**Trypanosoma cruzi C4B63_13g121 (Mitochondrial RNA binding complex 1 subunit) [A0A2V2VP65]**

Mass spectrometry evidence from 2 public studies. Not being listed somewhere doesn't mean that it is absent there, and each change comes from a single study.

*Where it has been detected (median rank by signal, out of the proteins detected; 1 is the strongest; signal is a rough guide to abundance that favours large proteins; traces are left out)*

- cultured cells [no. 840 of 3200 (1 study)]
- cultured cells (Trypanosoma cruzi with Rattus norvegicus) [no. 1100 of 3100 (1 study)]
- trypomastigotes [no. 1400 of 2300 (1 study)]

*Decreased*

- Trypanosoma cruzi Sylvio X10 cell culture-derived trypomastigotes from infected H9-C2 cardiomyocyte cultures vs Trypanosoma cruzi Sylvio X10 epimastigotes from axenic culture; cell-derived trypomastigotes vs epimastigotes: 1.5-fold (n=4)